# Protein changes in human NGN2-induced neurons at day 9 compared with their parental iPSCs [1-194 of 2134]

Undifferentiated human iPSCs were compared with neurons nine days after inducible NGN2 expression began. NGN2 is a proneural transcription factor that drives stem cells straight into a glutamatergic neuronal fate. The neurons were kept without glia and a low dose of the antimitotic AraC was used to remove dividing progenitors.

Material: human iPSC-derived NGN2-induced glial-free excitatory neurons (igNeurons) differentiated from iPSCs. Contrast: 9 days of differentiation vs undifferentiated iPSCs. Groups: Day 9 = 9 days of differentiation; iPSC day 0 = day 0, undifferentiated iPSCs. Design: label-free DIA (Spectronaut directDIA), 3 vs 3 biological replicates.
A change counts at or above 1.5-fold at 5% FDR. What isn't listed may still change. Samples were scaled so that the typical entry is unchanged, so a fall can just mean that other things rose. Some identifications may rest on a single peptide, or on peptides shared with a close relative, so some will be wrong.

Of 3149 proteins tested, 1119 were higher and 1015 lower in “Day 9” than in “iPSC day 0”.

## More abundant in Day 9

| gene | name | fold change | replicates agreeing | q |
| --- | --- | --- | --- | --- |
| NRCAM | Neuronal cell adhesion molecule | 4100× | 3/3 | 0.02 |
| NEFL | Neurofilament light polypeptide | 1700× | 3/3 | 0.007 |
| PRPH | Peripherin | 740× | 3/3 | 5e-06 |
| CPE | Carboxypeptidase E | 570× | 3/3 | 7e-05 |
| TAGLN3 | Transgelin-3 | 250× | 3/3 | 2e-06 |
| MTCL3 | Microtubule cross-linking factor 3 | 240× | 3/3 | 3e-05 |
| SNCG | Gamma-synuclein | 200× | 3/3 | 0.008 |
| TMOD2 | Tropomodulin-2 | 180× | 3/3 | 0.04 |
| PLPPR3 | Phospholipid phosphatase-related protein type 3 | 140× | 3/3 | 3e-06 |
| GAP43 | Neuromodulin | 120× | 3/3 | 0.0002 |
| VGF | Neurosecretory protein VGF | 120× | 3/3 | 4e-05 |
| DCX | Neuronal migration protein doublecortin | 120× | 3/3 | 3e-05 |
| GPC2 | Glypican-2 | 120× | 3/3 | 7e-06 |
| PRKCE | Protein kinase C epsilon type | 110× | 3/3 | 0.004 |
| INA | Alpha-internexin | 100× | 3/3 | 1e-06 |
| NCAM1 | Neural cell adhesion molecule 1 | 100× | 3/3 | 6e-06 |
| RTN1 | Reticulon-1 | 87× | 3/3 | 0.0001 |
| WDR47 | WD repeat-containing protein 47 | 86× | 3/3 | 9e-05 |
| NEFM | Neurofilament medium polypeptide | 78× | 3/3 | 3e-05 |
| CNTN1 | Contactin-1 | 71× | 3/3 | 1e-06 |
| IGFBPL1 | Insulin-like growth factor-binding protein-like 1 | 69× | 3/3 | 0.001 |
| SCG3 | Secretogranin-3 | 61× | 3/3 | 0.0003 |
| DCLK1 | Serine/threonine-protein kinase DCLK1 | 61× | 3/3 | 1e-06 |
| SYT7 | Synaptotagmin-7 | 57× | 3/3 | 5e-05 |
| EDIL3 | EGF-like repeat and discoidin I-like domain-containing protein 3 | 55× | 3/3 | 1e-06 |
| ATP1A3 | Sodium/potassium-transporting ATPase subunit alpha-3 | 54× | 3/3 | 7e-05 |
| SYP | Synaptophysin | 52× | 3/3 | 2e-05 |
| EVL | Ena/VASP-like protein | 50× | 3/3 | 3e-05 |
| NEGR1 | Neuronal growth regulator 1 | 49× | 3/3 | 0.0002 |
| MYO5A | Unconventional myosin-Va | 43× | 3/3 | 8e-05 |
| TUBB3 | Tubulin beta-3 chain | 40× | 3/3 | 1e-06 |
| GPSM1 | G-protein-signaling modulator 1 | 39× | 3/3 | 5e-06 |
| SNAP25 | Synaptosomal-associated protein 25 | 36× | 3/3 | 0.003 |
| L1CAM | Neural cell adhesion molecule L1 | 35× | 3/3 | 0.0001 |
| RUFY3 | Protein RUFY3 | 33× | 3/3 | 7e-05 |
| MAP2 | Microtubule-associated protein 2 | 33× | 3/3 | 8e-07 |
| RBP1 | Retinol-binding protein 1 | 33× | 3/3 | 6e-05 |
| SYNGR3 | Synaptogyrin-3 | 32× | 3/3 | 2e-05 |
| BTBD17 | BTB/POZ domain-containing protein 17 | 32× | 3/3 | 7e-06 |
| GSTM3 | Glutathione S-transferase Mu 3 | 32× | 3/3 | 0.03 |
| RAB6B | Ras-related protein Rab-6B | 31× | 3/3 | 7e-06 |
| GPRIN1 | G protein-regulated inducer of neurite outgrowth 1 | 31× | 3/3 | 0.0001 |
| TP53I11 | Tumor protein p53-inducible protein 11 | 31× | 3/3 | 4e-05 |
| SYT1 | Synaptotagmin-1 | 30× | 3/3 | 8e-06 |
| CADM1 | Cell adhesion molecule 1 | 29× | 3/3 | 2e-06 |
| NECAB2 | N-terminal EF-hand calcium-binding protein 2 | 28× | 3/3 | 1e-05 |
| SNAP91 | Clathrin coat assembly protein AP180 | 27× | 3/3 | 0.0003 |
| EPB41L3 | Band 4.1-like protein 3 | 26× | 3/3 | 2e-05 |
| KIAA0930 | Uncharacterized protein KIAA0930 | 25× | 3/3 | 0.03 |

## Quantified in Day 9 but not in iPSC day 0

| gene | protein | replicates detected |
| --- | --- | --- |
| MAPT | Microtubule-associated protein tau | 3/3 |
| PHYHIPL | Phytanoyl-CoA hydroxylase-interacting protein-like | 3/3 |
| P2RX3 | P2X purinoceptor 3 | 3/3 |
| GPRIN3 | G protein-regulated inducer of neurite outgrowth 3 | 3/3 |
| ELAVL3 | ELAV-like protein 3 | 3/3 |
| CHGA | Chromogranin-A | 3/3 |
| ISLR2 | Immunoglobulin superfamily containing leucine-rich repeat protein 2 | 3/3 |
| RHOB | Rho-related GTP-binding protein RhoB | 3/3 |
| IGLON5 | IgLON family member 5 | 3/3 |
| REEP1 | Receptor expression-enhancing protein 1 | 3/3 |
| SYNJ1 | Synaptojanin-1 | 3/3 |
| NAPB | Beta-soluble NSF attachment protein | 3/3 |
| GDPD1 | Lysophospholipase D GDPD1 | 3/3 |
| PCBP4 | Poly(rC)-binding protein 4 | 3/3 |
| HDGFL3 | Hepatoma-derived growth factor-related protein 3 | 3/3 |
| CNTFR | Ciliary neurotrophic factor receptor subunit alpha | 3/3 |
| SYT3 | Synaptotagmin-3 | 3/3 |
| ATL1 | Atlastin-1 | 3/3 |
| SCAMP5 | Secretory carrier-associated membrane protein 5 | 3/3 |
| CNTNAP5 | Contactin-associated protein-like 5 | 3/3 |
| PHF24 | PHD finger protein 24 | 3/3 |
| ROBO2 | Roundabout homolog 2 | 3/3 |
| STMN2 | Stathmin-2 | 3/3 |
| GRIP1 | Glutamate receptor-interacting protein 1 | 3/3 |
| PTGR3 | Prostaglandin reductase 3 | 3/3 |
| SULT4A1 | Sulfotransferase 4A1 | 3/3 |
| NOVA1 | RNA-binding protein Nova-1 | 3/3 |
| SLC17A6 | Vesicular glutamate transporter 2 | 3/3 |
| SPOCK1 | Testican-1 | 3/3 |
| ABHD6 | Monoacylglycerol lipase ABHD6 | 3/3 |
| SEPTIN5 | Septin-5 | 3/3 |
| GALNT16 | Polypeptide N-acetylgalactosaminyltransferase 16 | 3/3 |
| HID1 | Protein HID1 | 3/3 |
| SLC18A3 | Vesicular acetylcholine transporter | 3/3 |
| PLPPR1 | Phospholipid phosphatase-related protein type 1 | 3/3 |
| GRM2 | Metabotropic glutamate receptor 2 | 3/3 |
| BDNF | Neurotrophic factor BDNF precursor form | 3/3 |
| TMOD1 | Tropomodulin-1 | 3/3 |
| TOM1L2 | TOM1-like protein 2 | 3/3 |
| PCSK1 | Neuroendocrine convertase 1 | 3/3 |
| ACTR1B | Beta-centractin | 3/3 |
| THSD7A | Thrombospondin type-1 domain-containing protein 7A | 3/3 |
| MACROH2A1 | Core histone macro-H2A.1 | 3/3 |
| NAP1L5 | Nucleosome assembly protein 1-like 5 | 3/3 |
| GFRA1 | GDNF family receptor alpha-1 | 3/3 |
| NCS1 | Neuronal calcium sensor 1 | 3/3 |
| CBARP | Voltage-dependent calcium channel beta subunit-associated regulatory protein | 3/3 |
| B4GALNT1 | Beta-1,4 N-acetylgalactosaminyltransferase 1 | 3/3 |
| ONECUT3 | One cut domain family member 3 | 3/3 |

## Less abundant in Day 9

| gene | name | fold change | replicates agreeing | q |
| --- | --- | --- | --- | --- |
| RBM47 | RNA-binding protein 47 | 13000× | 2/2 | 1e-06 |
| LRRC41 | Leucine-rich repeat-containing protein 41 | 3600× | 2/2 | 0.0002 |
| GINS3 | DNA replication complex GINS protein PSF3 | 650× | 2/2 | 0.03 |
| CALD1 | Caldesmon | 66× | 2/2 | 0.0003 |
| DPPA4 | Developmental pluripotency-associated protein 4 | 59× | 2/2 | 3e-05 |
| ADI1 | Acireductone dioxygenase | 54× | 3/3 | 3e-05 |
| CCNB1 | G2/mitotic-specific cyclin-B1 | 50× | 2/2 | 1e-05 |
| PDLIM1 | PDZ and LIM domain protein 1 | 45× | 3/3 | 7e-06 |
| RAB13 | Ras-related protein Rab-13 | 39× | 2/2 | 3e-05 |
| PLS3 | Plastin-3 | 35× | 3/3 | 1e-05 |
| NID1 | Nidogen-1 | 34× | 3/3 | 0.001 |
| MCM2 | DNA replication licensing factor MCM2 | 32× | 3/3 | 1e-06 |
| DNMT3B | DNA (cytosine-5)-methyltransferase 3B | 29× | 3/3 | 0.01 |
| MCM3 | DNA replication licensing factor MCM3 | 26× | 3/3 | 7e-07 |
| MCM5 | DNA replication licensing factor MCM5 | 25× | 3/3 | 1e-06 |
| PCNA | Proliferating cell nuclear antigen | 25× | 3/3 | 1e-06 |
| FLNA | Filamin-A | 21× | 3/3 | 2e-06 |
| PDLIM7 | PDZ and LIM domain protein 7 | 21× | 2/2 | 5e-06 |
| SALL4 | Sal-like protein 4 | 19× | 2/2 | 0.004 |
| STAT1 | Signal transducer and activator of transcription 1-alpha/beta | 19× | 2/2 | 3e-05 |
| SKA3 | Spindle and kinetochore-associated protein 3 | 18× | 2/2 | 0.04 |
| CYP2S1 | Cytochrome P450 2S1 | 17× | 3/3 | 6e-06 |
| VRTN | Vertnin | 17× | 2/2 | 0.005 |
| TTC38 | Tetratricopeptide repeat protein 38 | 17× | 3/3 | 8e-05 |
| PSMG2 | Proteasome assembly chaperone 2 | 16× | 3/3 | 3e-05 |
| NCAPD2 | Condensin complex subunit 1 | 15× | 3/3 | 9e-05 |
| TSR1 | Pre-rRNA-processing protein TSR1 homolog | 15× | 3/3 | 2e-05 |
| MCMBP | Mini-chromosome maintenance complex-binding protein | 14× | 3/3 | 2e-05 |
| RNASEH2B | Ribonuclease H2 subunit B | 14× | 2/2 | 3e-05 |
| RRM2 | Ribonucleoside-diphosphate reductase subunit M2 | 14× | 3/3 | 2e-05 |
| UTP14A | U3 small nucleolar RNA-associated protein 14 homolog A | 14× | 2/2 | 5e-05 |
| MCM4 | DNA replication licensing factor MCM4 | 13× | 3/3 | 2e-06 |
| RBPMS | RNA-binding protein with multiple splicing | 13× | 3/3 | 2e-06 |
| MCM7 | DNA replication licensing factor MCM7 | 13× | 3/3 | 1e-06 |
| DUT | Deoxyuridine 5'-triphosphate nucleotidohydrolase, mitochondrial | 13× | 3/3 | 1e-06 |
| ZWILCH | Protein zwilch homolog | 13× | 3/3 | 9e-06 |
| SLC7A3 | Cationic amino acid transporter 3 | 13× | 2/2 | 3e-05 |
| NACC1 | Nucleus accumbens-associated protein 1 | 12× | 2/2 | 0.03 |
| HSPB1 | Heat shock protein beta-1 | 12× | 3/3 | 2e-06 |
| PIK3C2A | Phosphatidylinositol 4-phosphate 3-kinase C2 domain-containing subunit alpha | 12× | 3/3 | 7e-06 |
| KPNA2 | Importin subunit alpha-1 | 12× | 3/3 | 1e-06 |
| RCC2 | Protein RCC2 | 11× | 3/3 | 5e-06 |
| CDC123 | Translation initiation factor eIF2 assembly protein | 11× | 3/3 | 5e-05 |
| DNMT1 | DNA (cytosine-5)-methyltransferase 1 | 11× | 3/3 | 5e-06 |
| DDX21 | Nucleolar RNA helicase 2 | 11× | 3/3 | 0.003 |
| HMOX1 | Heme oxygenase 1 | 11× | 3/3 | 1e-05 |
| KEAP1 | Kelch-like ECH-associated protein 1 | 11× | 3/3 | 4e-05 |
| IVNS1ABP | Influenza virus NS1A-binding protein | 10× | 2/2 | 0.001 |

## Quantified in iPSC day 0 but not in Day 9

| gene name | protein | replicates detected |
| --- | --- | --- |
| L1TD1 | LINE-1 type transposase domain-containing protein 1 | 3/3 |
| PLK1 | Serine/threonine-protein kinase PLK1 | 3/3 |
| SOX2 | Transcription factor SOX-2 | 3/3 |
| NCAPH | Condensin complex subunit 2 | 3/3 |
| UBE2S | Ubiquitin-conjugating enzyme E2 S | 3/3 |
| MAD2L1 | Mitotic spindle assembly checkpoint protein MAD2A | 3/3 |
| NOL10 | Nucleolar protein 10 | 3/3 |
| TACC3 | Transforming acidic coiled-coil-containing protein 3 | 3/3 |
| AURKB | Aurora kinase B | 3/3 |
| AIF1L | Allograft inflammatory factor 1-like | 3/3 |
| DLGAP5 | Disks large-associated protein 5 | 3/3 |
| PRIM1 | DNA primase small subunit | 3/3 |
| RPL22L1 | Ribosomal protein eL22-like | 3/3 |
| NFATC2IP | NFATC2-interacting protein | 3/3 |
| CDC20 | Cell division cycle protein 20 homolog | 3/3 |
| ITGB5 | Integrin beta-5 | 3/3 |
| PYCARD | Apoptosis-associated speck-like protein containing a CARD | 3/3 |
| ANLN | Anillin | 3/3 |
| TRIM25 | E3 ubiquitin/ISG15 ligase TRIM25 | 3/3 |
| CKAP2 | Cytoskeleton-associated protein 2 | 3/3 |
| KIFC1 | Kinesin-like protein KIFC1 | 3/3 |
| GNL2 | Nucleolar GTP-binding protein 2 | 3/3 |
| BUB1 | Mitotic checkpoint serine/threonine-protein kinase BUB1 | 3/3 |
| TTK | Dual specificity protein kinase TTK | 3/3 |
| SPATS2L | SPATS2-like protein | 3/3 |
| GNPNAT1 | Glucosamine 6-phosphate N-acetyltransferase | 3/3 |
| TDP2 | Tyrosyl-DNA phosphodiesterase 2 | 3/3 |
| NDC1 | Nucleoporin NDC1 | 3/3 |
| PRPS2 | Ribose-phosphate pyrophosphokinase 2 | 3/3 |
| PIPOX | Peroxisomal sarcosine oxidase | 3/3 |
| NIBAN1 | Protein Niban 1 | 3/3 |
| KIF4A | Chromosome-associated kinesin KIF4A | 3/3 |
| ECT2 | Protein ECT2 | 3/3 |
| STAG2 | Cohesin subunit SA-2 | 3/3 |
| ZNF622 | Cytoplasmic 60S subunit biogenesis factor ZNF622 | 3/3 |
| KIF20A | Kinesin-like protein KIF20A | 3/3 |
| CUSTOS | Protein CUSTOS | 3/3 |
| SHMT1 | Serine hydroxymethyltransferase, cytosolic | 3/3 |
| ARAF | Serine/threonine-protein kinase A-Raf | 3/3 |
| BOP1 | Ribosome biogenesis protein BOP1 | 3/3 |
| SP1 | Transcription factor Sp1 | 3/3 |
| UGT8 | 2-hydroxyacylsphingosine 1-beta-galactosyltransferase | 3/3 |
| JARID2 | Protein Jumonji | 3/3 |
| ERCC6L | DNA excision repair protein ERCC-6-like | 3/3 |
| UTP25 | U3 small nucleolar RNA-associated protein 25 homolog | 3/3 |
| VAMP3 | Vesicle-associated membrane protein 3 | 3/3 |
| PHC1 | Polyhomeotic-like protein 1 | 3/3 |
| ZIC5 | Zinc finger protein ZIC 5 | 3/3 |

Neurofilaments, NRCAM, GAP43, doublecortin, alpha-internexin and secretory proteins such as VGF and secretogranin-3 rise strongly, and tau is detected only in the neurons. Pluripotency factors (SOX2, DPPA4, SALL4, L1TD1, DNMT3B) and the DNA replication and mitosis machinery (MCM proteins, PCNA, PLK1, aurora B) fall or are not detected, reflecting exit from the cell cycle. Peripherin and the P2X3 receptor, usually associated with sensory neurons, are also induced, which is a known feature of NGN2-induced neurons. The three replicates per group are separate cultures of a single iPSC line from one donor, not separate individuals.